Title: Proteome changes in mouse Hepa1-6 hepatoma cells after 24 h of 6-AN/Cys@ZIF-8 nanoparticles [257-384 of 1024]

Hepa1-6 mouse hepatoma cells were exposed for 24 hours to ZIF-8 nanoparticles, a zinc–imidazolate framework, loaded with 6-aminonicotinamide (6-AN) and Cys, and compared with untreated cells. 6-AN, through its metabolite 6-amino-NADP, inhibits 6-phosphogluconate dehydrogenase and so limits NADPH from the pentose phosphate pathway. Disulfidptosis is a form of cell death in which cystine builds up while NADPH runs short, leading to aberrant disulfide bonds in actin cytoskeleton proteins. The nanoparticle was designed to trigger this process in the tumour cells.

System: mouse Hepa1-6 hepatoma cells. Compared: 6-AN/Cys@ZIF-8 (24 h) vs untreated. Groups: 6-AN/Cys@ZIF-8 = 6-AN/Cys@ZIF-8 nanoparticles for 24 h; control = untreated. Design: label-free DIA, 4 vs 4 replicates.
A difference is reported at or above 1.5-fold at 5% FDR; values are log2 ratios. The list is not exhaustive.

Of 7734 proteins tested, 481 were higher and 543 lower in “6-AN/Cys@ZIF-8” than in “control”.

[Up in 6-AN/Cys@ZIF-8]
{"Gene": "Prcp", "Protein": "Lysosomal Pro-X carboxypeptidase", "Log2 ratio": "+1.3", "Replicates agreeing": "4/4"}
{"Gene": "Gclm", "Protein": "Glutamate--cysteine ligase regulatory subunit", "Log2 ratio": "+1.3", "Replicates agreeing": "4/4"}
{"Gene": "Serpine1", "Protein": "Plasminogen activator inhibitor 1", "Log2 ratio": "+1.3", "Replicates agreeing": "4/4"}
{"Gene": "Klhl21", "Protein": "Kelch-like protein 21", "Log2 ratio": "+1.3", "Replicates agreeing": "4/4"}
{"Gene": "Serpinb2", "Protein": "Plasminogen activator inhibitor 2, macrophage", "Log2 ratio": "+1.2", "Replicates agreeing": "4/4"}
{"Gene": "Hbegf", "Protein": "Proheparin-binding EGF-like growth factor", "Log2 ratio": "+1.2", "Replicates agreeing": "4/4"}
{"Gene": "Tp53", "Protein": "Cellular tumor antigen p53", "Log2 ratio": "+1.2", "Replicates agreeing": "4/4"}
{"Gene": "Mmp13", "Protein": "Collagenase 3", "Log2 ratio": "+1.2", "Replicates agreeing": "4/4"}
{"Gene": "Nfe2l2", "Protein": "Nuclear factor erythroid 2-related factor 2", "Log2 ratio": "+1.2", "Replicates agreeing": "4/4"}
{"Gene": "Fosl1", "Protein": "Fos-related antigen 1", "Log2 ratio": "+1.2", "Replicates agreeing": "4/4"}
{"Gene": "Atg101", "Protein": "Autophagy-related protein 101", "Log2 ratio": "+1.2", "Replicates agreeing": "4/4"}
{"Gene": "Mospd1", "Protein": "Motile sperm domain-containing protein 1", "Log2 ratio": "+1.2", "Replicates agreeing": "4/4"}
{"Gene": "Nid1", "Protein": "Nidogen-1", "Log2 ratio": "+1.2", "Replicates agreeing": "4/4"}
{"Gene": "B4galt7", "Protein": "Beta-1,4-galactosyltransferase 7", "Log2 ratio": "+1.2", "Replicates agreeing": "4/4"}
{"Gene": "Taf1a", "Protein": "TATA box-binding protein-associated factor RNA polymerase I subunit A", "Log2 ratio": "+1.2", "Replicates agreeing": "4/4"}
{"Gene": "Flrt3", "Protein": "Leucine-rich repeat transmembrane protein FLRT3", "Log2 ratio": "+1.2", "Replicates agreeing": "4/4"}
{"Gene": "Znf260", "Protein": "Zinc finger protein 260", "Log2 ratio": "+1.2", "Replicates agreeing": "4/4"}
{"Gene": "Ero1b", "Protein": "ERO1-like protein beta", "Log2 ratio": "+1.2", "Replicates agreeing": "4/4"}
{"Gene": "Kctd15", "Protein": "BTB/POZ domain-containing protein KCTD15", "Log2 ratio": "+1.2", "Replicates agreeing": "4/4"}
{"Gene": "Bcl6", "Protein": "B-cell lymphoma 6 protein homolog", "Log2 ratio": "+1.2", "Replicates agreeing": "4/4"}
{"Gene": "Rab30", "Protein": "Ras-related protein Rab-30", "Log2 ratio": "+1.1", "Replicates agreeing": "4/4"}
{"Gene": "Wsb1", "Protein": "WD repeat and SOCS box-containing protein 1", "Log2 ratio": "+1.1", "Replicates agreeing": "4/4"}
{"Gene": "Uhmk1", "Protein": "Serine/threonine-protein kinase Kist", "Log2 ratio": "+1.1", "Replicates agreeing": "4/4"}
{"Gene": "Fam83g", "Protein": "Protein FAM83G", "Log2 ratio": "+1.1", "Replicates agreeing": "4/4"}
{"Gene": "Cpe", "Protein": "Carboxypeptidase E", "Log2 ratio": "+1.1", "Replicates agreeing": "4/4"}
{"Gene": "Sh3bp2", "Protein": "SH3 domain-binding protein 2", "Log2 ratio": "+1.1", "Replicates agreeing": "4/4"}
{"Gene": "Isg15", "Protein": "Ubiquitin-like protein ISG15", "Log2 ratio": "+1.1", "Replicates agreeing": "4/4"}
{"Gene": "Mtf1", "Protein": "Metal regulatory transcription factor 1", "Log2 ratio": "+1.1", "Replicates agreeing": "4/4"}
{"Gene": "Sema4b", "Protein": "Semaphorin-4B", "Log2 ratio": "+1.1", "Replicates agreeing": "4/4"}
{"Gene": "Slc38a2", "Protein": "Sodium-coupled neutral amino acid symporter 2", "Log2 ratio": "+1.1", "Replicates agreeing": "4/4"}
{"Gene": "Rnf19b", "Protein": "E3 ubiquitin-protein ligase RNF19B", "Log2 ratio": "+1.1", "Replicates agreeing": "4/4"}
{"Gene": "Whr1", "Protein": "Winged helix repair factor 1", "Log2 ratio": "+1.1", "Replicates agreeing": "4/4"}
{"Gene": "Pcsk9", "Protein": "Proprotein convertase subtilisin/kexin type 9", "Log2 ratio": "+1.1", "Replicates agreeing": "4/4"}
{"Gene": "Fbxw8", "Protein": "F-box/WD repeat-containing protein 8", "Log2 ratio": "+1.1", "Replicates agreeing": "4/4"}
{"Gene": "Fth1", "Protein": "Ferritin heavy chain", "Log2 ratio": "+1.1", "Replicates agreeing": "4/4"}
{"Gene": "Itm2b", "Protein": "Integral membrane protein 2B", "Log2 ratio": "+1.1", "Replicates agreeing": "4/4"}
{"Gene": "Ncoa4", "Protein": "Nuclear receptor coactivator 4", "Log2 ratio": "+1.1", "Replicates agreeing": "4/4"}
{"Gene": "Cst3", "Protein": "Cystatin-C", "Log2 ratio": "+1.1", "Replicates agreeing": "4/4"}
{"Gene": "Gas2", "Protein": "Growth arrest-specific protein 2", "Log2 ratio": "+1.1", "Replicates agreeing": "4/4"}
{"Gene": "Znf568", "Protein": "Zinc finger protein 568", "Log2 ratio": "+1.1", "Replicates agreeing": "4/4"}
{"Gene": "Galnt10", "Protein": "Polypeptide N-acetylgalactosaminyltransferase 10", "Log2 ratio": "+1.1", "Replicates agreeing": "4/4"}
{"Gene": "Plb1", "Protein": "Phospholipase B1, membrane-associated", "Log2 ratio": "+1.1", "Replicates agreeing": "4/4"}
{"Gene": "Peds1", "Protein": "Plasmanylethanolamine desaturase 1", "Log2 ratio": "+1.1", "Replicates agreeing": "4/4"}
{"Gene": "Ggnbp2", "Protein": "Gametogenetin-binding protein 2", "Log2 ratio": "+1.0", "Replicates agreeing": "4/4"}
{"Gene": "Atp6ap2", "Protein": "Renin receptor", "Log2 ratio": "+1.0", "Replicates agreeing": "4/4"}
{"Gene": "Plekho1", "Protein": "Pleckstrin homology domain-containing family O member 1", "Log2 ratio": "+1.0", "Replicates agreeing": "4/4"}
{"Gene": "Ier3", "Protein": "Radiation-inducible immediate-early gene IEX-1", "Log2 ratio": "+1.0", "Replicates agreeing": "4/4"}
{"Gene": "Cldn4", "Protein": "Claudin-4", "Log2 ratio": "+1.0", "Replicates agreeing": "4/4"}
{"Gene": "Ecm1", "Protein": "Extracellular matrix protein 1", "Log2 ratio": "+1.0", "Replicates agreeing": "4/4"}
{"Gene": "Oser1", "Protein": "Oxidative stress-responsive serine-rich protein 1", "Log2 ratio": "+1.0", "Replicates agreeing": "4/4"}
{"Gene": "Ccnt2", "Protein": "Cyclin-T2", "Log2 ratio": "+1.0", "Replicates agreeing": "4/4"}
{"Gene": "Fads6", "Protein": "Fatty acid desaturase 6", "Log2 ratio": "+1.0", "Replicates agreeing": "4/4"}
{"Gene": "Habp2", "Protein": "Factor VII-activating protease", "Log2 ratio": "+1.0", "Replicates agreeing": "4/4"}
{"Gene": "Znf431", "Protein": "Zinc finger protein 431", "Log2 ratio": "+1.0", "Replicates agreeing": "4/4"}
{"Gene": "Lcor", "Protein": "Ligand-dependent corepressor", "Log2 ratio": "+1.0", "Replicates agreeing": "4/4"}
{"Gene": "Znf48", "Protein": "Zinc finger protein 48", "Log2 ratio": "+1.0", "Replicates agreeing": "4/4"}
{"Gene": "Zkscan3", "Protein": "Zinc finger protein with KRAB and SCAN domains 3", "Log2 ratio": "+1.0", "Replicates agreeing": "4/4"}
{"Gene": "Flywch1", "Protein": "FLYWCH-type zinc finger-containing protein 1", "Log2 ratio": "+1.0", "Replicates agreeing": "4/4"}
{"Gene": "Adipor1", "Protein": "Adiponectin receptor protein 1", "Log2 ratio": "+1.0", "Replicates agreeing": "4/4"}
{"Gene": "Mmachc", "Protein": "Cyanocobalamin reductase / alkylcobalamin dealkylase", "Log2 ratio": "+1.0", "Replicates agreeing": "4/4"}
{"Gene": "Ctsb", "Protein": "Cathepsin B", "Log2 ratio": "+1.0", "Replicates agreeing": "4/4"}
{"Gene": "Slc7a1", "Protein": "High affinity cationic amino acid transporter 1", "Log2 ratio": "+1.0", "Replicates agreeing": "4/4"}
{"Gene": "Jade1", "Protein": "Protein Jade-1", "Log2 ratio": "+1.0", "Replicates agreeing": "4/4"}
{"Gene": "Gabarapl1", "Protein": "Gamma-aminobutyric acid receptor-associated protein-like 1", "Log2 ratio": "+1.0", "Replicates agreeing": "4/4"}

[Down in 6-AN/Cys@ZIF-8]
{"Gene": "Cdca7", "Name": "Cell division cycle-associated protein 7", "Log2 ratio": -1.1, "Replicates agreeing": "4/4"}
{"Gene": "Rnh1", "Name": "Ribonuclease inhibitor", "Log2 ratio": -1.1, "Replicates agreeing": "4/4"}
{"Gene": "Pole2", "Name": "DNA polymerase epsilon subunit 2", "Log2 ratio": -1.1, "Replicates agreeing": "4/4"}
{"Gene": "Zcchc4", "Name": "rRNA N(6)-adenosine-methyltransferase ZCCHC4", "Log2 ratio": -1.1, "Replicates agreeing": "2/2"}
{"Gene": "Nedd4", "Name": "E3 ubiquitin-protein ligase NEDD4", "Log2 ratio": -1.0, "Replicates agreeing": "4/4"}
{"Gene": "Phlda3", "Name": "Pleckstrin homology-like domain family A member 3", "Log2 ratio": -1.0, "Replicates agreeing": "4/4"}
{"Gene": "Frmd4a", "Name": "FERM domain-containing protein 4A", "Log2 ratio": -1.0, "Replicates agreeing": "4/4"}
{"Gene": "Fbxo21", "Name": "F-box only protein 21", "Log2 ratio": -1.0, "Replicates agreeing": "4/4"}
{"Gene": "Ube4b", "Name": "Ubiquitin conjugation factor E4 B", "Log2 ratio": -1.0, "Replicates agreeing": "4/4"}
{"Gene": "Ubr5", "Name": "E3 ubiquitin-protein ligase UBR5", "Log2 ratio": -1.0, "Replicates agreeing": "4/4"}
{"Gene": "Rin2", "Name": "Ras and Rab interactor 2", "Log2 ratio": -1.0, "Replicates agreeing": "4/4"}
{"Gene": "Id1", "Name": "DNA-binding protein inhibitor ID-1", "Log2 ratio": -1.0, "Replicates agreeing": "4/4"}
{"Gene": "Gtf2i", "Name": "General transcription factor II-I", "Log2 ratio": -1.0, "Replicates agreeing": "4/4"}
{"Gene": "Usp24", "Name": "Ubiquitin carboxyl-terminal hydrolase 24", "Log2 ratio": -1.0, "Replicates agreeing": "4/4"}
{"Gene": "Irf2", "Name": "Interferon regulatory factor 2", "Log2 ratio": -1.0, "Replicates agreeing": "4/4"}
{"Gene": "Ifih1", "Name": "Interferon-induced helicase C domain-containing protein 1", "Log2 ratio": -1.0, "Replicates agreeing": "4/4"}
{"Gene": "Ubash3b", "Name": "Ubiquitin-associated and SH3 domain-containing protein B", "Log2 ratio": -1.0, "Replicates agreeing": "3/3"}
{"Gene": "Stat3", "Name": "Signal transducer and activator of transcription 3", "Log2 ratio": -1.0, "Replicates agreeing": "4/4"}
{"Gene": "Tgtp2/Tgtp1", "Name": "T-cell-specific guanine nucleotide triphosphate-binding protein 2", "Log2 ratio": -1.0, "Replicates agreeing": "4/4"}
{"Gene": "Gvin1", "Name": "Interferon-induced very large GTPase 1", "Log2 ratio": -1.0, "Replicates agreeing": "4/4"}
{"Gene": "Zbtb20", "Name": "Zinc finger and BTB domain-containing protein 20", "Log2 ratio": -1.0, "Replicates agreeing": "4/4"}
{"Gene": "Phip", "Name": "PH-interacting protein", "Log2 ratio": -1.0, "Replicates agreeing": "4/4"}
{"Gene": "Frmd4b", "Name": "FERM domain-containing protein 4B", "Log2 ratio": -1.0, "Replicates agreeing": "4/4"}
{"Gene": "Ldb1", "Name": "LIM domain-binding protein 1", "Log2 ratio": -1.0, "Replicates agreeing": "4/4"}
{"Gene": "Vcam1", "Name": "Vascular cell adhesion protein 1", "Log2 ratio": -1.0, "Replicates agreeing": "4/4"}
{"Gene": "Dus2", "Name": "tRNA-dihydrouridine(20) synthase [NAD(P)+]-like", "Log2 ratio": -1.0, "Replicates agreeing": "4/4"}
{"Gene": "Rps6ka4", "Name": "Ribosomal protein S6 kinase alpha-4", "Log2 ratio": -1.0, "Replicates agreeing": "4/4"}
{"Gene": "Gtf3c1", "Name": "General transcription factor 3C polypeptide 1", "Log2 ratio": -1.0, "Replicates agreeing": "4/4"}
{"Gene": "Dph6", "Name": "Diphthine--ammonia ligase", "Log2 ratio": -1.0, "Replicates agreeing": "4/4"}
{"Gene": "Pole", "Name": "DNA polymerase epsilon catalytic subunit A", "Log2 ratio": -1.0, "Replicates agreeing": "4/4"}
{"Gene": "Malt1", "Name": "Mucosa-associated lymphoid tissue lymphoma translocation protein 1 homolog", "Log2 ratio": -1.0, "Replicates agreeing": "4/4"}
{"Gene": "Rb1", "Name": "Retinoblastoma-associated protein", "Log2 ratio": -1.0, "Replicates agreeing": "4/4"}
{"Gene": "Bcam", "Name": "Basal cell adhesion molecule", "Log2 ratio": -1.0, "Replicates agreeing": "4/4"}
{"Gene": "Slc4a8", "Name": "Electroneutral sodium bicarbonate exchanger 1", "Log2 ratio": -1.0, "Replicates agreeing": "4/4"}
{"Gene": "Spin1", "Name": "Spindlin-1", "Log2 ratio": -1.0, "Replicates agreeing": "4/4"}
{"Gene": "Fhod3", "Name": "FH1/FH2 domain-containing protein 3", "Log2 ratio": -1.0, "Replicates agreeing": "4/4"}
{"Gene": "Cavin2", "Name": "Caveolae-associated protein 2", "Log2 ratio": -1.0, "Replicates agreeing": "4/4"}
{"Gene": "Ston1", "Name": "Stonin-1", "Log2 ratio": -1.0, "Replicates agreeing": "4/4"}
{"Gene": "Rnf187", "Name": "E3 ubiquitin-protein ligase RNF187", "Log2 ratio": -1.0, "Replicates agreeing": "3/3"}
{"Gene": "Frmd6", "Name": "FERM domain-containing protein 6", "Log2 ratio": -1.0, "Replicates agreeing": "4/4"}
{"Gene": "Atrx", "Name": "Transcriptional regulator ATRX", "Log2 ratio": -1.0, "Replicates agreeing": "4/4"}
{"Gene": "Ets1", "Name": "Protein C-ets-1", "Log2 ratio": -1.0, "Replicates agreeing": "4/4"}
{"Gene": "Znf608", "Name": "Zinc finger protein 608", "Log2 ratio": -1.0, "Replicates agreeing": "2/2"}
{"Gene": "Pttg1", "Name": "Securin", "Log2 ratio": -1.0, "Replicates agreeing": "4/4"}
{"Gene": "Cpne8", "Name": "Copine-8", "Log2 ratio": -1.0, "Replicates agreeing": "4/4"}
{"Gene": "Ppat", "Name": "Amidophosphoribosyltransferase", "Log2 ratio": -1.0, "Replicates agreeing": "4/4"}
{"Gene": "Ankrd52", "Name": "Serine/threonine-protein phosphatase 6 regulatory ankyrin repeat subunit C", "Log2 ratio": -1.0, "Replicates agreeing": "4/4"}
{"Gene": "Rere", "Name": "Arginine-glutamic acid dipeptide repeats protein", "Log2 ratio": -1.0, "Replicates agreeing": "4/4"}
{"Gene": "Ddb1", "Name": "DNA damage-binding protein 1", "Log2 ratio": -1.0, "Replicates agreeing": "4/4"}
{"Gene": "Znf654", "Name": "Zinc finger protein 654", "Log2 ratio": -1.0, "Replicates agreeing": "3/3"}
{"Gene": "Psmb10", "Name": "Proteasome subunit beta type-10", "Log2 ratio": -0.9, "Replicates agreeing": "4/4"}
{"Gene": "Ccdc77", "Name": "Coiled-coil domain-containing protein 77", "Log2 ratio": -0.9, "Replicates agreeing": "3/3"}
{"Gene": "Eml1", "Name": "Echinoderm microtubule-associated protein-like 1", "Log2 ratio": -0.9, "Replicates agreeing": "4/4"}
{"Gene": "Jak2", "Name": "Tyrosine-protein kinase JAK2", "Log2 ratio": -0.9, "Replicates agreeing": "4/4"}
{"Gene": "Ssx2ip", "Name": "Afadin- and alpha-actinin-binding protein", "Log2 ratio": -0.9, "Replicates agreeing": "4/4"}
{"Gene": "Shcbp1", "Name": "SHC SH2 domain-binding protein 1", "Log2 ratio": -0.9, "Replicates agreeing": "4/4"}
{"Gene": "Bmal1", "Name": "Basic helix-loop-helix ARNT-like protein 1", "Log2 ratio": -0.9, "Replicates agreeing": "4/4"}
{"Gene": "Hps3", "Name": "BLOC-2 complex member HPS3", "Log2 ratio": -0.9, "Replicates agreeing": "4/4"}
{"Gene": "Myo1d", "Name": "Unconventional myosin-Id", "Log2 ratio": -0.9, "Replicates agreeing": "4/4"}
{"Gene": "Fam135a", "Name": "Protein FAM135A", "Log2 ratio": -0.9, "Replicates agreeing": "4/4"}
{"Gene": "Chml", "Name": "Rab proteins geranylgeranyltransferase component A 2", "Log2 ratio": -0.9, "Replicates agreeing": "4/4"}
{"Gene": "Pwwp2b", "Name": "PWWP domain-containing protein 2B", "Log2 ratio": -0.9, "Replicates agreeing": "4/4"}
{"Gene": "Hira", "Name": "Protein HIRA", "Log2 ratio": -0.9, "Replicates agreeing": "4/4"}
{"Gene": "Cdc42ep4", "Name": "Cdc42 effector protein 4", "Log2 ratio": -0.9, "Replicates agreeing": "4/4"}